## Drosophila melanogaster CysRS – Cysteine--tRNA ligase, cytoplasmic [Q7KN90]

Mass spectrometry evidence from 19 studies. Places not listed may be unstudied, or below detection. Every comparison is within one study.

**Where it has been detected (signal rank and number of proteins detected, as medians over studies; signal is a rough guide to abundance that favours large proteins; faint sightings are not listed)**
S2R+ cells — no. 290 of 4200 (1 study)
preblastoderm embryo extract — no. 230 of 2500 (1 study)
embryo — no. 300 of 1600 (1 study)
testis — no. 1000 of 5700 (1 study)
prepupa — no. 1200 of 6900 (1 study)
S2 cells (Drosophila melanogaster with Cricket paralysis virus) — no. 560 of 1400 (1 study)
S2 cells — no. 600 of 1400 (1 study)
larva — no. 1200 of 5100 (2 studies, 970 to 1400)
midgut — no. 760 of 1900 (2 studies, 730 to 800)
whole body — no. 1200 of 3100 (3 studies, 770 to 1200)
head — no. 1700 of 4600 (4 studies, 480 to 1800)

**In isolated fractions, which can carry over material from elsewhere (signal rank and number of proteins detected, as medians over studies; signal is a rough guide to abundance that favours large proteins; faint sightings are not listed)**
L2-4 cells, cytoplasm — no. 370 of 3300 (1 study)
L2-4 cells, membranes — no. 610 of 3900 (1 study)
L2-4 cells, soluble nuclear extract — no. 820 of 3800 (1 study)
L2-4 cells, chromatin — no. 820 of 3400 (1 study)

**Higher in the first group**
dissected guts of adult female Drosophila melanogaster | P. entomophila infection (16 h) vs uninfected | 2.5-fold (n=5)

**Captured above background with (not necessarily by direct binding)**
NeutrAvidin pull-downs of biotinylated proteins from fat body of Drosophila melanogaster larvae 6 h after wing imaginal disc ablation | cytosolic V5-TurboID vs lacZ without TurboID | 30-fold (n=3)
NeutrAvidin pull-downs of biotinylated proteins from fat body of Drosophila melanogaster larvae 0 h after wing imaginal disc ablation | cytosolic V5-TurboID vs lacZ without TurboID | quantified only in cytosolic V5-TurboID (n=3)
NeutrAvidin pull-downs of biotinylated proteins from fat body of non-ablated Drosophila melanogaster larvae, sampled at the 0 h time point | cytosolic V5-TurboID vs lacZ without TurboID | 21-fold (n=3)
streptavidin pull-downs from testes lysates of Drosophila expressing GFP nanobody-TurboID | Cmb:GFP with GFP nanobody-TurboID vs flies without Cmb:GFP | 2.1-fold (n=3)